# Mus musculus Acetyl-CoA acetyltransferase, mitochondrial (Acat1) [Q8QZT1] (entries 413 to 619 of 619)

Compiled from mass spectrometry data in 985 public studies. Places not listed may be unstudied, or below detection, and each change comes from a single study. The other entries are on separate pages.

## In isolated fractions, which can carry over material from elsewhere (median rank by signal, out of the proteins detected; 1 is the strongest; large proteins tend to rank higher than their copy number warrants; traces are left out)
- brain, synaptoneurosomes [#220 of 4300 (1 study)]
- hippocampus, autophagic vesicles [#150 of 1800 (1 study)]
- skeletal muscle, integral membranes [#120 of 1100 (1 study)]
- brain, synaptosomes [#150 of 1800 (1 study)]
- small intestine, extracellular vesicles [#110 of 900 (1 study)]
- retina photoreceptor segments, photoreceptor segments [#200 of 3000 (1 study)]
- skeletal muscle, myofibrillar fraction [#120 of 1100 (1 study)]
- embryonic fibroblasts, chromatin gradient fraction 4 [#160 of 1900 (1 study)]
- small intestinal epithelial cells, membranes [#290 of 6400 (1 study)]
- cerebral cortex, synaptoneurosomes [#270 of 5500 (2 studies, 92 to 450)]
- brain, membranes [#230 of 3700 (4 studies, 110 to 300)]
- splenic dendritic cells, intracellular compartment [#140 of 1500 (1 study)]
- gastrocnemius muscle, soluble fraction [#250 of 4300 (1 study)]
- triceps brachii muscle, myofibrillar fraction [#86 of 460 (1 study)]
- lung, insoluble fraction [#180 of 2000 (1 study)]
- tail tendon, soluble fraction [#210 of 2600 (1 study)]
- retina, membranes [#270 of 4200 (1 study)]
- hippocampus, plaque penumbra 2 [#88 of 440 (1 study)]
- striatum, crude synaptosomes [#120 of 830 (1 study)]
- hepatic stellate cells, membranes [#280 of 3900 (1 study)]
- skeletal muscle, soluble fraction [#250 of 3100 (1 study)]
- embryonic fibroblasts, membranes [#280 of 3700 (1 study)]
- urinary bladder, integral membranes [#220 of 1800 (1 study)]
- lung, nuclear extract [#460 of 7400 (1 study)]
- Engelbreth-Holm-Swarm sarcoma, extracellular matrix [#220 of 1600 (1 study)]
- hippocampus, plaque penumbra 1 [#100 of 360 (1 study)]
- cortical neurons, membranes [#250 of 1900 (1 study)]
- pancreas, soluble fraction [#360 of 4000 (1 study)]
- cerebral cortex, synaptic fraction [#240 of 1700 (1 study)]
- C2C12 cells, cytoplasm [#490 of 6900 (1 study)]
- embryonic fibroblasts, chromatin gradient fraction 5 [#140 of 570 (1 study)]
- lung, soluble fraction [#260 of 1900 (1 study)]
- spleen, integral membranes [#300 of 2200 (1 study)]
- brain, nucleus [#360 of 3100 (1 study)]
- RAW264.7 cells, phagosomes [#340 of 2800 (1 study)]
- cerebral cortex, cytosol [#600 of 8200 (1 study)]
- RAW264.7 cells, extracellular vesicles [#200 of 930 (1 study)]
- skeletal muscle, cytosol [#260 of 1500 (1 study)]
- primary hepatocytes, culture medium [#370 of 2900 (1 study)]
- liver, extracellular matrix [#390 of 2800 (1 study)]
- triceps brachii muscle, soluble fraction [#200 of 720 (1 study)]
- cancer-associated fibroblasts, culture medium [#440 of 3400 (1 study)]
- intestinal organoids, mitochondria [#400 of 2700 (1 study)]
- M1 myeloid leukemia cells, cell surface [#250 of 990 (1 study)]
- embryonic fibroblasts, chromatin gradient fraction 3 [#250 of 990 (1 study)]
- hippocampus, cytosol [#710 of 7800 (1 study)]
- sciatic nerve, myelin [#260 of 1000 (1 study)]
- lung, integral membranes [#390 of 2200 (1 study)]
- hippocampus, soluble fraction [#320 of 1500 (1 study)]
- hepatocytes, culture medium [#320 of 1400 (1 study)]
- spinal cord, insoluble fraction [#540 of 3800 (1 study)]
- brain, extracellular vesicles [#420 of 2100 (1 study)]
- gonadal white adipocytes, culture medium [#770 of 6900 (1 study)]
- cerebral cortex, synaptic membranes [#320 of 1100 (1 study)]
- induced regulatory T cells, cell surface [#470 of 2400 (1 study)]
- dental epithelium, nucleus [#430 of 2000 (1 study)]
- liver, post-nuclear supernatant [#610 of 3800 (1 study)]
- iKras PDAC cells, OOPS organic phase [#510 of 2600 (1 study)]
- brain, myelin [#400 of 1600 (1 study)]
- primary myoblasts, cytoplasm [#640 of 3800 (1 study)]
- neocortex, 80S ribosomes [#490 of 2200 (1 study)]
- kidney, integral membranes [#440 of 1700 (1 study)]
- T-cell blasts, exosomes [#590 of 3100 (1 study)]
- pachytene/diplotene/diakinesis spermatocytes, chromatin [#510 of 2000 (1 study)]
- bone marrow-derived macrophages, phagosomes [#550 of 2100 (1 study)]
- retina outer nuclear layer, outer nuclear layer [#720 of 3200 (1 study)]
- GT1-7 cells, mitochondria [#790 of 3400 (1 study)]
- bone marrow-derived dendritic cells, phagosomes [#680 of 2300 (1 study)]
- MH-S cells, extracellular vesicles [#940 of 4300 (1 study)]
- C2C12 cells, nucleus [#1100 of 5800 (1 study)]
- GT1-7 cells, light organelle pellet [#910 of 3500 (1 study)]
- stem cells, chromatin [#1100 of 4300 (1 study)]
- small intestinal epithelial cells, cytosol [#1300 of 4900 (1 study)]
- bone marrow, cytoplasm [#2100 of 7300 (1 study)]

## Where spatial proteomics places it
- mitochondrion [cortical neurons, primary neurons, kidney, liver, tibialis anterior muscle, E14TG2a cells, RAW264.7 cells]

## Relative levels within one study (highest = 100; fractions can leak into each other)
- left ventricle 100, right ventricle 100, right atrium 38, left atrium 37
- mesangial cells 100, glomerular endothelial cells 53, podocytes 42
- kidney 100, heart 81, liver 69, telencephalon 48, down to spleen 30
- kidney 100, liver 68, brain 51
- kidney 100, lung 20, spleen 9, thymus 8
- liver nucleus 100, brain nucleus 47, liver pericentric heterochromatin 6, brain pericentric heterochromatin 3
- skeletal muscle 100, muscle-tendon junction 84, tendon 43
- BV-2 cells 100, microglia 89, cultured microglia 41
- kidney 100, liver 49, brain 23
- heart 100, kidney 59, liver 39, skeletal muscle 32, down to spleen 3
- dorsal spinal cord 100, sciatic nerve 68, dorsal root ganglion 59, paw skin 39
- fractions of neural stem cells: nucleus 100, whole 24, cytosol 19
- fractions of 4T1 cells: 2800 g pellet 100, blebbisomes 96, motile vesicles 51, large extracellular vesicles 17, down to small extracellular vesicles 1

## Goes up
- brown adipose tissue of mice | 12 weeks high-fat diet vs chow diet, in wild type | 1.4-fold (n=4)
- C2C12 mouse myoblast cells | Zbed6 knockout vs wild type | 1.7-fold
- C2C12 mouse myoblast cell lysates | Igf2 GGCT motif deletion vs wild type | 1.7-fold
- mouse embryonic fibroblasts and early iPSC colonies during reprogramming with Yamanaka factors | CYLD-deficient vs wild-type, day 3 of reprogramming | 1.9-fold (n=3)
- mouse embryonic fibroblasts and early iPSC colonies during reprogramming with Yamanaka factors | CYLD-deficient vs wild-type, day 4 of reprogramming | 1.7-fold (n=3)
- mouse embryonic fibroblasts and early iPSC colonies during reprogramming with Yamanaka factors | day 3 vs day 0 of reprogramming, CYLD-deficient | 1.6-fold (n=3)
- immortalized mouse embryonic fibroblasts | Clpp knockout vs control, both with non-targeting siRNA | 1.5-fold (n=3)
- immortalized mouse embryonic fibroblasts | Clpp knockout plus Lonp1 knockdown vs control | 1.8-fold (n=3)
- cultured mouse keratinocytes co-cultured with dermal fibroblasts | Foxn1 overexpression vs GFP control, both in hypoxia | 1.6-fold
- kidney of C57BL/6J mice | 4 weeks vs 1 week of age | 2.8-fold (n=10)
- liver tissue of adult male C57BL/6N mice on a chow diet | IMT vs vehicle, both on a chow diet | 1.7-fold (n=3)
- liver tissue of adult male C57BL/6N mice on a high-fat diet | IMT vs vehicle, both on a high-fat diet | 1.8-fold (n=3)
- liver tissue of adult male C57BL/6N mice on a high-fat diet vs liver tissue of adult male C57BL/6N mice on a chow diet | high-fat diet vs chow diet, both vehicle-treated | 1.6-fold (n=3)
- ultrapure mitochondria isolated from liver of adult male C57BL/6N mice on a chow diet | IMT vs vehicle, both on a chow diet | 1.6-fold (n=3)
- ultrapure mitochondria isolated from liver of adult male C57BL/6N mice on a high-fat diet vs ultrapure mitochondria isolated from liver of adult male C57BL/6N mice on a chow diet | high-fat diet vs chow diet, both vehicle-treated | 1.6-fold (n=3)
- liver of female Lal-/- (lysosomal acid lipase-deficient) mice | lanifibranor (30 mg/kg, 21 days) vs vehicle | 2-fold (n=4)
- allograft tumors of mouse melanoma cells grown in C57BL/6 mice | Ndufs4 knockout vs non-targeting control | 1.5-fold (n=4)
- neural stem cells differentiated in culture from mouse E14 embryonic stem cells | Mettl9 knockout vs wild type | quantified only in Mettl9 KO (n=3)
- primary hepatocytes isolated from liver of adult male C57BL/6NTac mice and 2D-cultured vs liver of adult male C57BL/6NTac mice | 24 h 2D culture of primary hepatocytes vs whole liver | 2.8-fold (n=8)
- sorted blood reticulocytes of mice | Ube2h conditional knockout (Vav1-Cre) vs wild type | 1.4-fold (n=3)
- subcutaneous white adipose tissue of male C57BL/6J mice | cold (5 °C) vs thermoneutral (30 °C), 3 weeks | 2.7-fold (n=5)

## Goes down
- 3T3-L1 adipocytes differentiated in culture | Lactobacillus reuteri lysate vs untreated, day 8 of differentiation | 1.8-fold (n=4)
- aorta of Ldlr-deficient mice | high-fat diet vs regular chow diet, 6 months | 1.6-fold (n=4)
- primary B cells from mouse lymph nodes, activated in culture | LPS + IL-4 stimulation vs naive | 2-fold (n=3)
- primary B cells from mouse lymph nodes | activated vs naive | 2.3-fold (n=3)
- CD19+ B cells sorted from lymph nodes of adult C57BL/6 mice | LPS and IL-4 (24 h) vs naive | 1.6-fold (n=3)
- B cells purified from lymph nodes of adult C57BL/6 mice | anti-IgM (40 h) vs naive | 1.7-fold (n=3)
- B cells purified from lymph nodes of adult C57BL/6 mice | anti-IgM + anti-CD40 (40 h) vs naive | 1.8-fold (n=3)
- B cells purified from lymph nodes of adult C57BL/6 mice | anti-IgM + anti-CD40 + IL-4 (40 h) vs naive | 1.6-fold (n=3)
- B cells purified from lymph nodes of adult C57BL/6 mice | anti-IgM + IL-4 (40 h) vs naive | 1.5-fold (n=3)
- single pre-implantation mouse embryos | mTOR inhibitor (5 days) vs normal E4.5 | 1.6-fold (n=4)
- cytoplasmic fraction of bone marrow cells from INR leukemic mice co-cultured with bone marrow endothelial cells | Compound 27 Elovl1 inhibitor (5 days) vs vehicle | 1.5-fold (n=3)
- brown adipose tissue of adult mice | germline Ucp1 knockout vs wild type | 1.3-fold (n=8)
- naive CD4 T cells sorted from lymph nodes of mice | Cct8 knockout vs wild type, resting | 1.8-fold (n=3)
- activated CD8+ T cells from mice | NAE1 knockout vs wild type | 1.8-fold (n=4)
- CD8+ T cells from wild-type mice | CD3/CD28 stimulation for 48 h vs not stimulated, Foxk1 knockout | 2-fold (n=4)
- EpCAM+ colonic epithelial cells sorted from distal colon of C57BL/6 mice | wild-type C. rodentium-attached cells (6 dpi) vs uninfected | 1.6-fold (n=3)
- EpCAM+ colonic epithelial cells sorted from distal colon of C57BL/6 mice | CRM12 C. rodentium-attached cells (6 dpi) vs uninfected | 1.3-fold (n=3)
- in vitro activated cytotoxic T lymphocytes from mouse, maintained in IL-2 | Usp30 knockout vs wild type, IL-2 maintained | 3.1-fold (n=4)
- in vitro activated cytotoxic T lymphocytes from mouse, maintained in IL-2 | Usp30 knockout vs wild type, both restimulated with anti-CD3 for 4.5 h | 2.7-fold (n=4)
- in vitro activated cytotoxic T lymphocytes from mouse, maintained in IL-2 | Usp30 knockout vs wild type, both restimulated with anti-CD3 for 4.5 h plus cycloheximide | 3.2-fold (n=4)
- mouse embryonic stem cells (E14TG2a) differentiated towards epiblast-like cells | 72 h of epiblast-like cell induction vs untreated | 1.5-fold (n=4)
- epiblast-like cells differentiated for 48 h from mouse J1 embryonic stem cells vs naive mouse J1 embryonic stem cells cultured in 2i/LIF | epiblast-like cells (48 h differentiation) vs naive embryonic stem cells, both wild type | 1.5-fold (n=3)
- epididymal visceral white adipose tissue of mice | 8 weeks high-fat diet vs 8 weeks regular chow | 2.4-fold (n=5)
- epididymal visceral white adipose tissue of mice | 4 weeks high-fat diet then 4 weeks chow vs 8 weeks regular chow | 2.3-fold (n=5)
- mouse embryonic stem cell-derived gastruloids | 48 h vs 0 h | 1.6-fold (n=3)
- mouse embryonic stem cell-derived gastruloids | 72 h vs 0 h | 2.3-fold (n=3)
- mouse embryonic stem cell-derived gastruloids | 96 h vs 0 h | 1.6-fold (n=3)
- hearts of 26-day-old Bud23 fl/fl mice | Bud23 knockout (Mck-Cre) vs Cre-negative littermate control | 1.5-fold (n=3)
- heart tissue of mice | heterozygous Chchd10 mutant knock-in vs wild type | 2-fold (n=4)
- Percoll-purified mitochondria from hearts of mice | Tfam knockout vs control | 1.5-fold (n=2)
- Percoll-purified mitochondria from hearts of mice | Mterf4 knockout vs control | 2.2-fold (n=4)
- Percoll-purified mitochondria from hearts of mice | Lrpprc knockout vs control | 1.6-fold (n=3)
- heart tissue of mice | Barth syndrome model vs wild type, both given solvent | 2.2-fold (n=3)
- neutrophils differentiated from mouse Hoxb8 cells for 4 days vs mouse Hoxb8 cell-derived progenitors, before differentiation | day 4 neutrophils vs day 0 progenitors, control cells | 2.5-fold (n=3)
- immortalized bone-marrow-derived macrophages from mice | Pam3CSK4 (100 ng/mL, 6 h) vs untreated | 2-fold (n=3)
- immortalized bone-marrow-derived macrophages from mice | Pam3CSK4 priming then transfected Kdo2-lipid A vs untreated | 1.9-fold (n=3)
- immortalized bone-marrow-derived macrophages from mice | Pam3CSK4 priming then transfected lipid IVa vs untreated | 3.2-fold (n=3)
- intestinal epithelial cells isolated from the colon of mice | wild-type Citrobacter rodentium infection vs uninfected | 1.5-fold (n=2)
- kidney of adult mice | unilateral ureteral obstruction vs sham operation | 5.8-fold (n=5)
- whole lenses of postnatal day 30 C57BL/6J mice vs whole lenses of postnatal day 1 C57BL/6J mice | postnatal day 30 vs postnatal day 1, wild type | 1.3-fold (n=3)
- liver of BALB/c nude mice | SEKI melanoma xenograft cachexia vs tumour-free controls, females | 1.6-fold (n=2)
- liver of 1-year-old mice | Fbxl4 knockout vs wild type | 1.9-fold (n=3)
- liver of LAP-tTA/tetO-MYC mice | MYC-driven hepatocellular carcinoma (MYC on) vs normal liver (MYC off) | 5-fold (n=9)
- liver of C57BL/6J mice | 4 weeks vs 1 week of age | 1.6-fold (n=10)
- livers of adult female mice after 24 h fasting | hepatocyte Tsc1 knockout vs wild type | 1.5-fold (n=4)
- livers of adult female mice after 24 h fasting | hepatocyte Tsc1 knockout with RagA GTP vs wild type | 2.9-fold (n=4)
- cytoplasmic fraction of livers from 3-month-old C57BL/6 mice | hepatocyte-specific Atg7 knockout vs control | 1.6-fold
- cytoplasmic fraction of livers from 3-month-old C57BL/6 mice | hepatocyte Atg7 knockout with p62 S351A vs control | 1.6-fold
- liver of adult male CD2F1 mice | C26 tumour-bearing cachexia vs PBS control, both vehicle-treated | 1.6-fold (n=4)
- cultured primary mouse mast cells | IL-4 and IL-33 vs untreated | 1.6-fold (n=4)
- cultured primary mouse mast cells | IgE, IL-4 and IL-33 vs untreated | 1.6-fold (n=4)
- matrix vesicles isolated from extracellular matrix of MC3T3-E1 mouse osteoblast cultures | day 21 vs day 7 of osteogenic differentiation | 2-fold (n=3)
- oocyte-like cells (mini-oocytes) induced in culture from mouse embryonic stem cells vs fully grown oocytes collected from ovaries of mice | 4F mini-oocytes (day 21) vs in vivo fully grown oocytes | 1.8-fold (n=3)
- oocyte-like cells (mini-oocytes) induced in culture from mouse embryonic stem cells vs fully grown oocytes collected from ovaries of mice | 8F mini-oocytes (day 21) vs in vivo fully grown oocytes | 1.7-fold (n=3)
- purified monocytic myeloid-derived suppressor cells differentiated ex vivo from bone marrow of C57BL/6 mice vs ex vivo differentiated bone marrow-derived myeloid cells of C57BL/6 mice cultured in B16F0-MCSF conditioned medium | monocytic MDSC vs TAM | 3.7-fold (n=3)
- naive CD4+ T cells purified from spleens of mice | 24 h activation with anti-CD3/CD28 vs resting, young mice | 2.3-fold (n=3)
- mouse NIH-3T3 fibroblasts | valinomycin vs vehicle | 3.7-fold (n=3)
- mouse NIH/3T3 fibroblasts | cycloheximide vs control | 2-fold (n=4)
- right ventricle of mice | Pkp2 conditional knockout vs control | 1.7-fold (n=5)
- flow-sorted splenic CD4+ T cells from Plasmodium chabaudi-infected mice at day 6 of infection | activated (CD11a-positive) vs control (CD11a-negative) CD4+ T cells, in wild-type mice | 2.4-fold (n=3)
- flow-sorted splenic CD4+ T cells from Plasmodium chabaudi-infected mice at day 6 of infection | activated (CD11a-positive) vs control (CD11a-negative) CD4+ T cells, in P2rx7 knockout mice | 2.5-fold (n=3)

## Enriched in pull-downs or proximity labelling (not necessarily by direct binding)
- APEX2 proximity-labelling streptavidin pull-downs from mouse C2C12 myoblasts | Twinkle-APEX2 vs empty vector | 25-fold (n=3)
- APEX2 proximity-labelling streptavidin pull-downs from mouse C2C12 myoblasts | Twinkle-K320E-APEX2 vs empty vector | 65-fold (n=3)
- streptavidin pull-downs from mouse embryonic stem cells stably expressing BirA* fusion proteins | BirA*-LSD1 pull-down vs BirA*-NLS, before retinoic acid | 3.4-fold (n=4)
- acyl-biotin exchange pull-downs from immortalized mouse bone marrow-derived macrophages | hydroxylamine-treated vs no-hydroxylamine control, untreated cells | 4.3-fold (n=3)
- acyl-biotin exchange pull-downs from immortalized mouse bone marrow-derived macrophages | hydroxylamine-treated vs no-hydroxylamine control, LPS-stimulated cells | 4.9-fold (n=3)
- streptavidin pull-downs of TurboID-biotinylated proteins from mouse N2a neuroblastoma cells stably expressing TurboID, labelled with 50 µM biotin for 30 min | BIN1 isoform 1-TurboID vs cytosolic TurboID proximity labeling | 2.2-fold (n=3)
- antibody-guided proximity-labeling pull-downs from mouse RAW264.7 macrophage cells | SSBP1 antibody vs PABPC1 antibody | 3-fold (n=3)

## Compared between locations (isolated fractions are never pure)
- Mus musculus 4T1 cells | big EVs vs small EVs | quantified only in big EVs (n=3)
- extracellular vesicles from mouse 4T1 breast cancer cells | MoVes vs small EVs | 63-fold higher (n=3)
- extracellular vesicles from mouse 4T1 breast cancer cells | MoVes vs large EVs | 2.5-fold higher (n=3)
- Mus musculus | cTECs vs mTECs | 1.3-fold higher (n=3)
- Mus musculus | dorsal spinal cord vs dorsal root ganglia | 1.7-fold higher (n=6)
- Mus musculus | heart vs skeletal muscle | 2-fold higher (n=4)
- Mus musculus mitochondria | kidney vs liver | 1.6-fold higher (n=5)
- Mus musculus | kidney vs brain | 1.9-fold higher (n=2)
- Mus musculus | kidney vs brain | 4.3-fold higher (n=2)
- Mus musculus nuclear extract | kidney vs liver, ZT7 | 2.2-fold higher (n=3)
- Mus musculus | abscess vs cortex, 4 days post infection | 2.5-fold lower (n=3)
- heart tissue of mice | left atrium vs left ventricle | 2.5-fold lower (n=3)
- Mus musculus | liver vs kidney | 1.5-fold lower (n=4)
- Mus musculus | liver vs brain | 1.3-fold higher (n=2)
- Mus musculus liver | pericentric heterochromatin vs whole nuclei, liver | 17-fold lower (n=3)
- Mus musculus | liver vs brain | 2.1-fold higher (n=2)
- Mus musculus | lung vs kidney | 5.8-fold lower (n=3)
- Mus musculus nuclear extract | lung vs liver, ZT7 | 1.6-fold lower (n=3)
- Mus musculus nuclear extract | lung vs liver, ZT10 | 7.8-fold lower (n=3)
- Mus musculus | mesangial cells vs endothelial cells | 1.6-fold higher (n=5)
- mouse neural stem cells | nucleus vs whole cell input | 3.8-fold higher (n=4)
- mouse neural stem cells | nucleus vs cytosol | 5.3-fold higher (n=4)
- Mus musculus | sorted mast cells vs total peritoneal exudate cells | 1.9-fold higher (n=6)
- Mus musculus | outer nuclear layer vs photoreceptor segments, in control mice | 5.2-fold lower (n=6)
- heart tissue of mice | right atrium vs right ventricle | 2.6-fold lower (n=3)
- Mus musculus T-cell blasts | TIS vs parental cell lysate | 15-fold lower (n=3)
- Mus musculus T-cell blasts | exosomes vs parental cell lysate | 3.4-fold lower (n=3)
- Mus musculus T-cell blasts | CD8+ vs CD4+ T-cell blast lysate | 1.7-fold lower (n=3)
- soleus muscle of mice, dissected into parts | tendon vs central muscle | 2.3-fold lower (n=4)
- soleus muscle of mice, dissected into parts | tendon vs muscle-tendon junction | 2.1-fold lower (n=4)